**Protein differences between formalin-fixed rat testis and kidney [1-555 of 3886]**

Rat testis and kidney were formalin-fixed, paraffin-embedded, deparaffinised and extracted with the Heat n' Beat protocol. Both were measured by label-free data-independent acquisition mass spectrometry. Testis consists mainly of germ cells at successive stages of sperm development, with supporting Sertoli cells and steroid-producing Leydig cells.

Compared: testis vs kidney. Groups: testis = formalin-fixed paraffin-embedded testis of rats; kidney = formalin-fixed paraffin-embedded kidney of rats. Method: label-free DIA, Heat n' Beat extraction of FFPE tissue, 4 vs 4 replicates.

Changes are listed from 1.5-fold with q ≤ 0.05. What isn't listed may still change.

Of 5366 proteins tested, 2001 were higher and 1885 lower in “testis” than in “kidney”.

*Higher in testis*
Gstm5: 110-fold, 4/4 agree; Q66H24 (Uncharacterized protein C9orf40 homolog): 100-fold, 4/4 agree; Hmgcs2: 89-fold, 4/4 agree; Ropn1l: 58-fold, 4/4 agree; Hspa4l: 57-fold, 4/4 agree; Nasp: 54-fold, 4/4 agree; Diablol1: 53-fold, 4/4 agree; Cfap36: 51-fold, 4/4 agree; Gstm7: 49-fold, 4/4 agree; Spata20: 48-fold, 4/4 agree; Spa17: 46-fold, 4/4 agree; Ces1d: 44-fold, 4/4 agree; Ssna1: 41-fold, 4/4 agree; Ybx3: 38-fold, 4/4 agree; Wdr54: 30-fold, 4/4 agree; MGC95210: 29-fold, 4/4 agree; Txnrd3: 29-fold, 4/4 agree; Pgp: 29-fold, 4/4 agree; Rps4x-ps13: 28-fold, 4/4 agree; Dpysl4: 27-fold, 4/4 agree.
Asns: 25-fold, 4/4 agree; Ift27: 24-fold, 4/4 agree; Spag1: 23-fold, 4/4 agree; Khdrbs3: 22-fold, 4/4 agree; Dync2i2: 22-fold, 4/4 agree; Npm3: 21-fold, 4/4 agree; Isyna1: 21-fold, 4/4 agree; Ace: 20-fold, 4/4 agree; Pgam2: 20-fold, 4/4 agree; Zfp428: 19-fold, 4/4 agree; Gkap1: 18-fold, 4/4 agree; Sfnl1: 18-fold, 4/4 agree; Wdr62: 18-fold, 4/4 agree; Gstm1: 18-fold, 4/4 agree; Psip1: 18-fold, 4/4 agree; Pbp2: 17-fold, 4/4 agree; Pask: 17-fold, 4/4 agree; Fmod: 17-fold, 4/4 agree; Dpysl5: 16-fold, 4/4 agree; Cirbp: 16-fold, 4/4 agree.
Col2a1: 16-fold, 4/4 agree; Col16a1: 15-fold, 4/4 agree; Ipo5: 15-fold, 4/4 agree; Ipo4: 15-fold, 4/4 agree; Armt1: 14-fold, 4/4 agree; Kpna2: 14-fold, 4/4 agree; Nme7: 14-fold, 4/4 agree; Adissp: 13-fold, 4/4 agree; Gpx4: 13-fold, 4/4 agree; Dcaf6: 13-fold, 4/4 agree; Ybx2: 13-fold, 4/4 agree; Mdc1: 13-fold, 4/4 agree; Nphp1: 13-fold, 4/4 agree; Ift74: 13-fold, 4/4 agree; Ccnyl1: 12-fold, 4/4 agree; Nrdc: 12-fold, 4/4 agree; Tuba8: 12-fold, 4/4 agree; Recql: 12-fold, 4/4 agree; Ttc21b: 12-fold, 4/4 agree; Dnm1: 12-fold, 4/4 agree.
Naalad2: 12-fold, 4/4 agree; Ttbk1: 12-fold, 4/4 agree; Irgc: 11-fold, 4/4 agree; Cracd: 11-fold, 4/4 agree; Slc27a1: 11-fold, 4/4 agree; Stom: 11-fold, 4/4 agree; Tdrd7: 11-fold, 4/4 agree; Mea1: 11-fold, 4/4 agree; Akr1b1: 11-fold, 4/4 agree; Nxn: 10-fold, 4/4 agree; Fam118b: 10-fold, 4/4 agree; Gstm2: 10-fold, 4/4 agree; Prdx4: 10-fold, 4/4 agree; Tmsb10: 10-fold, 4/4 agree; Ift172: 10-fold, 4/4 agree; Map1b: 9.9-fold, 4/4 agree; Katnb1: 9.9-fold, 4/4 agree; Col1a2: 9.8-fold, 4/4 agree; Pick1: 9.6-fold, 4/4 agree; Fyttd1: 9.5-fold, 4/4 agree.
Trim28: 9.5-fold, 4/4 agree; Cds1: 9.4-fold, 4/4 agree; Vamp4: 9.4-fold, 4/4 agree; Tomm34: 9.4-fold, 4/4 agree; Acot7: 9.4-fold, 4/4 agree; Thop1: 9.3-fold, 4/4 agree; Prxl2a: 9.2-fold, 4/4 agree; Bspry: 9.2-fold, 4/4 agree; Dr1: 9.1-fold, 4/4 agree; Tmx4: 9-fold, 4/4 agree; Asrgl1: 9-fold, 4/4 agree; Cops7b: 8.9-fold, 4/4 agree; Ddx39a: 8.9-fold, 4/4 agree; Jpt1: 8.8-fold, 4/4 agree; Pdlim3: 8.6-fold, 4/4 agree; Acyp1: 8.5-fold, 4/4 agree; Acbd6: 8.4-fold, 4/4 agree; Aamdc: 8.4-fold, 4/4 agree; Scrn1: 8.4-fold, 4/4 agree; Dhrs7: 8.3-fold, 4/4 agree.
Msto1: 8.2-fold, 4/4 agree; Ces1dl1: 8.1-fold, 4/4 agree; Col1a1: 8.1-fold, 4/4 agree; Marcksl1: 8.1-fold, 4/4 agree; Chrac1: 8.1-fold, 4/4 agree; Pdcd2l: 8.1-fold, 4/4 agree; Wdr35: 8.1-fold, 4/4 agree; Dnaaf5: 8.1-fold, 4/4 agree; Cdc37l1: 8-fold, 4/4 agree; Bcap29: 7.9-fold, 4/4 agree; Ppp4r1: 7.9-fold, 4/4 agree; Setx: 7.8-fold, 4/4 agree; Cep131: 7.8-fold, 4/4 agree; Cbr1: 7.7-fold, 4/4 agree; Traf2: 7.7-fold, 4/4 agree; Arl2bp: 7.6-fold, 4/4 agree; Crabp1: 7.5-fold, 4/4 agree; Ccdc136: 7.5-fold, 4/4 agree; Crybg3: 7.5-fold, 4/4 agree; Ptpa: 7.4-fold, 4/4 agree.
Ift46: 7.4-fold, 4/4 agree; Btaf1: 7.4-fold, 4/4 agree; Hspa2: 7.3-fold, 4/4 agree; Yod1: 7.3-fold, 4/4 agree; Ppt1: 7.3-fold, 4/4 agree; Rnf126: 7.3-fold, 4/4 agree; Rdh11: 7.2-fold, 4/4 agree; Dpcd: 7.2-fold, 4/4 agree; Git1: 7.2-fold, 4/4 agree; Ppp3cc: 7.2-fold, 4/4 agree; Abhd10: 7.1-fold, 4/4 agree; Dazl: 7.1-fold, 4/4 agree; Cfap298: 7.1-fold, 4/4 agree; Lnpk: 7.1-fold, 4/4 agree; Pacc1: 7.1-fold, 4/4 agree; Ipo13: 7-fold, 4/4 agree; Akap12: 7-fold, 4/4 agree; Ift140: 7-fold, 4/4 agree.

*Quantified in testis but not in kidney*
Odf1 (Outer dense fiber protein 1): 4/4 replicates; Cabs1 (Calcium-binding and spermatid-specific protein 1): 4/4 replicates; Pdilt (Protein disulfide-isomerase-like protein of the testis): 4/4 replicates; H1-6 (Histone H1t): 4/4 replicates; Tcp11 (T-complex protein 11 homolog): 4/4 replicates; Uchl1 (Ubiquitin carboxyl-terminal hydrolase isozyme L1): 4/4 replicates; Cyp17a1 (Steroid 17-alpha-hydroxylase/17,20 lyase): 4/4 replicates; Ddx4 (RNA helicase): 4/4 replicates; Lypd10 (Ly6/PLAUR domain containing 10): 4/4 replicates; Actl7b (Actin-like protein 7B): 4/4 replicates; Shcbp1l (Testicular spindle-associated protein SHCBP1L): 4/4 replicates; Pdha2 (Pyruvate dehydrogenase E1 component subunit alpha, testis-specific form, mitochondrial): 4/4 replicates; Glipr1l1 (GLIPR1 like 1): 4/4 replicates; Nmes1 (Normal mucosa of esophagus-specific gene 1 protein): 4/4 replicates.
Smcp (Sperm mitochondrial-associated cysteine-rich protein): 4/4 replicates; Dbil5 (Diazepam-binding inhibitor-like 5): 4/4 replicates; LOC103694557: 4/4 replicates; Ment (Protein MENT): 4/4 replicates; Slc25a31 (ADP/ATP translocase): 4/4 replicates; Tsks (Testis-specific serine kinase substrate): 4/4 replicates; Cyct (Cytochrome c, testis-specific): 4/4 replicates; Spata18 (Mitochondria-eating protein): 4/4 replicates; Dnaaf1 (Dynein axonemal assembly factor 1): 4/4 replicates; Spaca9 (Sperm acrosome associated 9): 4/4 replicates; Tdrd6 (Tudor domain-containing protein 6): 4/4 replicates; Sh3gl3 (Endophilin-A3): 4/4 replicates; Art3 (NAD(P)(+)--arginine ADP-ribosyltransferase): 4/4 replicates; Piwil2 (Piwi-like protein 2): 4/4 replicates.
Ropn1 (Ropporin-1): 4/4 replicates; Fthl17b (Ferritin): 4/4 replicates; Spam1 (Hyaluronidase PH-20): 4/4 replicates; Camk4 (Calcium/calmodulin-dependent protein kinase type IV): 4/4 replicates; Lypd4 (Ly6/Plaur domain containing 4): 4/4 replicates; C16h13orf46 (Similar to human chromosome 13 open reading frame 46): 4/4 replicates; Acrbp (Acrosin-binding protein): 4/4 replicates; Cabyr (Calcium-binding tyrosine phosphorylation-regulated protein): 4/4 replicates; Cep72 (Centrosomal protein of 72 kDa): 4/4 replicates; Fkbp6 (peptidylprolyl isomerase): 4/4 replicates; Slc7a5 (Large neutral amino acids transporter small subunit 1): 4/4 replicates; Allc (Probable inactive allantoicase): 4/4 replicates; Hsd3b1 (3 beta-hydroxysteroid dehydrogenase/Delta 5-->4-isomerase type 1): 4/4 replicates; Hspb9 (Heat shock protein family B (small) member 9): 4/4 replicates.
Glb1l3 (Beta-galactosidase-1-like protein 3): 4/4 replicates; Dynlrb2 (Dynein light chain roadblock): 4/4 replicates; Mex3d (Mex-3 RNA binding family member D): 4/4 replicates; Pnma6e (PNMA family member 6E): 4/4 replicates; LOC100363535: 4/4 replicates; Stk31 (Serine threonine kinase 31): 4/4 replicates; Erhl1 (Enhancer of rudimentary homolog): 4/4 replicates; Tppp2 (Tubulin polymerization-promoting protein family member 2): 4/4 replicates; LOC102548506: 4/4 replicates; St6galnac2: 4/4 replicates; Sncb (Beta-synuclein): 4/4 replicates; Prps1l1 (ribose-phosphate diphosphokinase): 4/4 replicates; LOC134484068 (Testis-specific gene A8 protein-like): 4/4 replicates; Aqp8 (Aquaporin-8): 4/4 replicates.
1700020N01Rikl (RIKEN cDNA 1700020N01 gene like): 4/4 replicates; Prr27 (Proline rich 27): 4/4 replicates; Spink2 (Serine protease inhibitor Kazal-type 2): 4/4 replicates; Fhl4 (Four and a half LIM domains protein 1): 4/4 replicates; ENSRNOG00000065510 (Late cornified envelope-like proline-rich protein 1): 4/4 replicates; Tdrd1 (Tudor domain containing 1): 4/4 replicates; Cfap52: 4/4 replicates; Slc27a3 (long-chain-fatty-acid--CoA ligase): 4/4 replicates; Zpbp (Zona pellucida binding protein): 4/4 replicates; Dctpp1 (dCTP pyrophosphatase 1): 4/4 replicates; Actrt2 (Actin-related protein T2): 4/4 replicates; Tmem247 (Transmembrane protein 247): 4/4 replicates; Vsig1 (V-set and immunoglobulin domain-containing protein 1): 4/4 replicates; Rsph6a (Radial spoke head 6 homolog A): 4/4 replicates.
Ctag2l2 (L antigen family member 3): 4/4 replicates; Crisp2 (Cysteine-rich secretory protein 2): 4/4 replicates; Dynlt2b: 4/4 replicates; Cfap300 (Cilia- and flagella-associated protein 300): 4/4 replicates; Tekt2 (Tektin-2): 4/4 replicates; Tekt3 (Tektin-3): 4/4 replicates; Boll (Boule homolog, RNA binding protein): 4/4 replicates; Cct8l2 (Chaperonin containing TCP1 subunit 8 like 2): 4/4 replicates; LOC102556347: 4/4 replicates; LOC497940: 4/4 replicates; Pebp4 (Phosphatidylethanolamine binding protein 4): 4/4 replicates; RGD1560203 (Ferritin): 4/4 replicates; Ift52 (Intraflagellar transport 52): 4/4 replicates; Cyp1b1 (Cytochrome P450 1B1): 4/4 replicates.
Iqcn (IQ motif containing N): 4/4 replicates; ENSRNOG00000066876: 4/4 replicates; Actl7a (Actin-like protein 7A): 4/4 replicates; Prm3 (Protamine-3): 4/4 replicates; C9h2orf69 (Similar to human chromosome 2 open reading frame 69): 4/4 replicates; Stat4: 4/4 replicates; Ubqln3 (Ubiquilin-3): 4/4 replicates; Glb1l (Galactosidase, beta 1-like): 4/4 replicates; Fhl5 (Four and a half LIM domains protein 5): 4/4 replicates; Spaca1 (Sperm acrosome associated 1): 4/4 replicates; Tekt1 (Tektin-1): 4/4 replicates; Il4i1 (Amine oxidase): 4/4 replicates; Fbxo36 (F-box protein 36): 4/4 replicates; Ddx3y: 4/4 replicates.
Gtsf1 (Gametocyte specific factor 1): 4/4 replicates; Kiaa1210 (KIAA1210 homolog): 4/4 replicates; Fam170b (Family with sequence similarity 170 member B): 4/4 replicates; Acsbg2 (Long-chain-fatty-acid--CoA ligase ACSBG2): 4/4 replicates; Prnd (Prion-like protein doppel): 4/4 replicates; Smpd5 (sphingomyelin phosphodiesterase): 4/4 replicates; AABR07026557.1 (Uncharacterized protein): 4/4 replicates; Cyp11a1 (Cholesterol side-chain cleavage enzyme, mitochondrial): 4/4 replicates; Rsph1: 4/4 replicates; Mgat4d (Alpha-1,3-mannosyl-glycoprotein 4-beta-N-acetylglucosaminyltransferase-like protein MGAT4D): 4/4 replicates; Rsph9 (Radial spoke head protein 9 homolog): 4/4 replicates; Prss37 (Serine protease 37): 4/4 replicates; Syce1 (Synaptonemal complex central element protein 1): 4/4 replicates; Acr (Acrosin): 4/4 replicates.
Spag16: 4/4 replicates; Rpl10l: 4/4 replicates; Sh3d21 (SH3 domain containing 21): 4/4 replicates; RGD1309049: 4/4 replicates; Lyzl4 (Lysozyme-like protein 4): 4/4 replicates; Dnal1 (Dynein axonemal light chain 1): 4/4 replicates; Rpgrip1 (RPGR interacting protein 1): 4/4 replicates; RGD1565655: 4/4 replicates; Tcam1: 4/4 replicates; Taf7l (TATA-box binding protein associated factor 7-like): 4/4 replicates; Tekt5 (Tektin-5): 4/4 replicates; Spmip6 (Sperm microtubule inner protein 6): 4/4 replicates; Dcx (Doublecortin): 4/4 replicates; Dkkl1 (Dickkopf like acrosomal protein 1): 4/4 replicates.
Adam1 (Disintegrin and metalloproteinase domain-containing protein 1): 4/4 replicates; Tmsb15a (Thymosin beta): 4/4 replicates; ENSRNOG00000063112 (UDP-glucose glycoprotein glucosyltransferase 2): 4/4 replicates; Cdiptos (CDIP transferase, opposite strand): 4/4 replicates; Nme5 (Nucleoside diphosphate kinase homolog 5): 4/4 replicates; Pdcl2 (Phosducin-like 2): 4/4 replicates; Chic1 (Testis specific X-linked gene): 4/4 replicates; Acrv1: 4/4 replicates; Ccin (Calicin): 4/4 replicates; Izumo4 (IZUMO family member 4): 4/4 replicates; Ccdc13 (Coiled-coil domain containing 13): 4/4 replicates; Armc12 (Armadillo repeat containing 12): 4/4 replicates; Tnp2 (Nuclear transition protein 2): 4/4 replicates.

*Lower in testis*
P02761 (Major urinary protein): 660-fold, 3/3 agree; Anpep: 180-fold, 4/4 agree; Abcg2: 130-fold, 4/4 agree; Rgn: 130-fold, 4/4 agree; Cryab: 120-fold, 4/4 agree; Acy1a: 100-fold, 4/4 agree; Pter: 94-fold, 4/4 agree; Akr1c15: 88-fold, 4/4 agree; Pdzk1ip1: 88-fold, 3/3 agree; Vil1: 85-fold, 4/4 agree; Acy3: 83-fold, 4/4 agree; Gclc: 83-fold, 4/4 agree; Ldhd: 82-fold, 2/2 agree; Pm20d1: 81-fold, 4/4 agree; Ehhadh: 81-fold, 4/4 agree; Decr2: 64-fold, 4/4 agree; Hykk: 62-fold, 2/2 agree; Ak4: 61-fold, 4/4 agree; Csad: 59-fold, 4/4 agree; Cubn: 58-fold, 3/3 agree; Pls1: 58-fold, 2/2 agree; Gk: 57-fold, 2/2 agree; Aldh4a1: 56-fold, 4/4 agree; Amacr: 52-fold, 4/4 agree; Tmlhe: 51-fold, 4/4 agree; Cryl1: 49-fold, 4/4 agree; Gatm: 49-fold, 4/4 agree; Lyz1: 49-fold, 2/2 agree; Idh2: 47-fold, 4/4 agree.
Gpx3: 46-fold, 4/4 agree; Fah: 43-fold, 4/4 agree; Oxct1: 43-fold, 4/4 agree; Ppic: 42-fold, 3/3 agree; Fuom: 42-fold, 3/3 agree; Bphl: 41-fold, 4/4 agree; Slc43a2: 41-fold, 2/2 agree; Pbld: 37-fold, 4/4 agree; Dcxr: 37-fold, 4/4 agree; Bdh2: 37-fold, 4/4 agree; Msra: 35-fold, 4/4 agree; Pcbd1: 35-fold, 4/4 agree; Eci3: 34-fold, 4/4 agree; Atp1a1: 34-fold, 4/4 agree; Ugdh: 34-fold, 4/4 agree; Aldob: 32-fold, 4/4 agree; Tinag: 32-fold, 2/2 agree; Lrp2: 32-fold, 4/4 agree; Rida: 31-fold, 4/4 agree; Nherf1: 30-fold, 4/4 agree; Gclm: 30-fold, 4/4 agree; Q5U2Q3 (Ester hydrolase C11orf54 homolog): 30-fold, 4/4 agree; Dmgdh: 28-fold, 4/4 agree; Enpep: 28-fold, 4/4 agree; Cryz: 27-fold, 4/4 agree; Glud1: 27-fold, 4/4 agree; Ezr: 27-fold, 4/4 agree; Aspa: 27-fold, 4/4 agree; Cndp1: 26-fold, 2/2 agree.
Clic1: 25-fold, 4/4 agree; Fam151a: 25-fold, 2/2 agree; Cygb: 25-fold, 3/3 agree; Abhd14b: 25-fold, 4/4 agree; Fmo3: 25-fold, 4/4 agree; Atp1b1: 25-fold, 4/4 agree; Suox: 24-fold, 4/4 agree; Nit2: 24-fold, 4/4 agree; Akr7a3: 24-fold, 4/4 agree; Mme: 24-fold, 4/4 agree; Prx: 24-fold, 4/4 agree; Frrs1: 24-fold, 4/4 agree; Acadm: 23-fold, 4/4 agree; Fahd1: 23-fold, 4/4 agree; Hao2: 22-fold, 4/4 agree; Pyroxd2: 22-fold, 4/4 agree; Cat: 22-fold, 4/4 agree; Pgpep1: 22-fold, 3/3 agree; Comt: 21-fold, 4/4 agree; Ambp: 21-fold, 3/3 agree; Aldh6a1: 21-fold, 4/4 agree; Cpq: 21-fold, 4/4 agree; Pdha1: 21-fold, 4/4 agree; Ndrg1: 20-fold, 4/4 agree; Gss: 20-fold, 4/4 agree; Hba-a1: 19-fold, 4/4 agree; Pc: 19-fold, 4/4 agree; Hbb: 19-fold, 4/4 agree; Ctsa: 19-fold, 4/4 agree.
Hoga1: 18-fold, 4/4 agree; Nipsnap1: 18-fold, 4/4 agree; Gcdh: 18-fold, 4/4 agree; Sh3rf2: 18-fold, 2/2 agree; Mpst: 18-fold, 4/4 agree; Aif1l: 17-fold, 2/2 agree; Hbb-b1: 17-fold, 4/4 agree; Gcsh: 17-fold, 4/4 agree; Gpx1: 17-fold, 4/4 agree; Echdc2: 17-fold, 4/4 agree; Dhrs4: 17-fold, 4/4 agree; Ca5b: 17-fold, 4/4 agree; Fabp4: 16-fold, 4/4 agree; Casp6: 16-fold, 4/4 agree; Aass: 16-fold, 3/3 agree; Sdc4: 16-fold, 4/4 agree; Bckdhb: 16-fold, 4/4 agree; Galm: 16-fold, 4/4 agree; Oat: 15-fold, 4/4 agree; L3hypdh: 15-fold, 4/4 agree; Ddc: 15-fold, 4/4 agree; Myl1: 15-fold, 2/2 agree; Scly: 14-fold, 4/4 agree; Gstz1: 14-fold, 4/4 agree; Acad10: 14-fold, 4/4 agree; Neu1: 14-fold, 2/2 agree; Hspa12a: 14-fold, 4/4 agree; Nlrx1: 14-fold, 4/4 agree; Susd2: 14-fold, 4/4 agree.
Dab2: 14-fold, 4/4 agree; Gsr: 14-fold, 4/4 agree; Acadsb: 14-fold, 4/4 agree; Csnk1g1: 14-fold, 2/2 agree; Oplah: 13-fold, 4/4 agree; Naprt: 13-fold, 2/2 agree; Cyb5a: 13-fold, 4/4 agree; Suclg2: 13-fold, 4/4 agree; Bckdha: 13-fold, 4/4 agree; Prom1: 13-fold, 4/4 agree; Vdac1: 13-fold, 4/4 agree; Calb1: 13-fold, 4/4 agree; Acss3: 13-fold, 4/4 agree; Ephx2: 13-fold, 4/4 agree; Echs1: 12-fold, 4/4 agree; Aldh7a1: 12-fold, 4/4 agree; Gsdme: 12-fold, 2/2 agree; Etfb: 12-fold, 4/4 agree; Scpep1: 12-fold, 4/4 agree; Fh: 12-fold, 4/4 agree; Pccb: 12-fold, 4/4 agree; Lgmn: 12-fold, 4/4 agree; Afmid: 12-fold, 4/4 agree.

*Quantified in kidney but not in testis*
Cth: 4/4 replicates; Cyp4a2: 4/4 replicates; Aldh8a1: 4/4 replicates; Mep1a: 4/4 replicates; Aqp1: 4/4 replicates; Hgd: 4/4 replicates; Haao: 4/4 replicates; Mep1b: 4/4 replicates; Akr1c13: 4/4 replicates; Xpnpep2: 4/4 replicates; Miox: 4/4 replicates; Dhrs7l1: 4/4 replicates; Slc4a4: 4/4 replicates; Gba3: 4/4 replicates; Cbs: 4/4 replicates; Upb1: 4/4 replicates; Dpys: 4/4 replicates; Atp6v0a4: 4/4 replicates; Amt: 4/4 replicates; Ckmt1: 4/4 replicates; Slc22a6: 4/4 replicates; Aspdh: 4/4 replicates; Agmat: 4/4 replicates; Slc12a1: 4/4 replicates; Akr1c3l1: 4/4 replicates; Gldc: 4/4 replicates; Sult1c2: 4/4 replicates.
Ugt1a1: 4/4 replicates; Cdhr5: 4/4 replicates; Slc27a2: 4/4 replicates; Kmo: 4/4 replicates; Cyp2d1: 4/4 replicates; Cltrn: 4/4 replicates; Slc5a2: 4/4 replicates; Sult1b1: 4/4 replicates; Fmo4: 4/4 replicates; Iyd: 4/4 replicates; Obp3: 4/4 replicates; Umod: 4/4 replicates; Sugct: 4/4 replicates; Napsa: 4/4 replicates; Inmt: 4/4 replicates; Slc15a2: 4/4 replicates; Slc34a1: 4/4 replicates; Hsd11b2: 4/4 replicates; Acy1b: 4/4 replicates; Mup4l1: 4/4 replicates; Adhfe1: 4/4 replicates; Calml4: 4/4 replicates; Amn: 4/4 replicates; Nat8b: 4/4 replicates; Cdhr2: 4/4 replicates; Itga3: 4/4 replicates; Cdh1: 4/4 replicates.
Hnmt: 4/4 replicates; Ttc36: 4/4 replicates; Bsnd: 4/4 replicates; Prxl2b: 4/4 replicates; Gchfr: 4/4 replicates; Ddo: 4/4 replicates; Klhdc7a: 4/4 replicates; Phyhd1: 4/4 replicates; Acsm2: 4/4 replicates; Gprc5c: 4/4 replicates; Prodh2: 4/4 replicates; Dmtn: 4/4 replicates; Akr1c1: 4/4 replicates; Ces2c: 4/4 replicates; Mal2: 4/4 replicates; Ckmt1: 4/4 replicates; Epcam: 4/4 replicates; Enpp6: 4/4 replicates; Slc2a2: 4/4 replicates; Ren1: 4/4 replicates; Slc22a24: 4/4 replicates; Tmt1b: 4/4 replicates; Ca4: 4/4 replicates; Tha1: 4/4 replicates; Lrp1b: 4/4 replicates; Lad1: 4/4 replicates; Slc23a1: 4/4 replicates.
Ppp1r1a: 4/4 replicates; Slc47a1: 4/4 replicates; Slc44a4: 4/4 replicates; Slc22a8: 4/4 replicates; Cyp2d26: 4/4 replicates; Podxl: 4/4 replicates; Slc7a13: 4/4 replicates; Fxyd2: 4/4 replicates; Myoz3: 4/4 replicates; Myo7b: 4/4 replicates; Kynu: 4/4 replicates; Ugt2b15: 4/4 replicates; Atp6v1g3: 4/4 replicates; Mfsd4b: 4/4 replicates; Ppm1k: 4/4 replicates; Pdxkl1: 4/4 replicates; Krt18: 4/4 replicates; Slc17a3: 4/4 replicates; Spon1: 4/4 replicates; Slc26a1: 4/4 replicates; Sgk2: 4/4 replicates; Arhgap24: 4/4 replicates; Thbs4: 4/4 replicates; Slco4c1: 4/4 replicates; Etnppl: 4/4 replicates; Nqo2: 4/4 replicates; Dsc2: 4/4 replicates.
Slc6a8: 4/4 replicates; Slc22a1: 4/4 replicates; Anks4b: 4/4 replicates; Slc12a3: 4/4 replicates; Msrb1: 4/4 replicates; LOC120102889: 4/4 replicates; Slc38a3: 4/4 replicates; A1cf: 4/4 replicates; Sdc2: 4/4 replicates; Ceacam1: 4/4 replicates; Slco1a1: 4/4 replicates; Sigirr: 4/4 replicates; Sult1c2al1: 4/4 replicates; Casr: 4/4 replicates; Gas2: 4/4 replicates; Slc5a1: 4/4 replicates; Tmem160: 4/4 replicates; Fn3k: 4/4 replicates; Card19: 4/4 replicates; Aqp2: 4/4 replicates; Slc8a1: 4/4 replicates; Spp2: 4/4 replicates; Pdp2: 4/4 replicates; Fmnl1: 4/4 replicates; Sfxn2: 4/4 replicates; Ly6c: 4/4 replicates; Acsm1: 4/4 replicates.
Stx3: 4/4 replicates; Keg1: 4/4 replicates; Slc1a1: 4/4 replicates; Mpo: 4/4 replicates.

Spermatogenic proteins such as Ddx4, histone H1t, Odf1, Cabs1 and tektin-5 were detected only in testis, as was the Leydig cell steroidogenic enzyme Cyp17a1. Kidney shows brush-border and tubular proteins such as cubilin, meprins, aquaporin-1 and Slc4a4.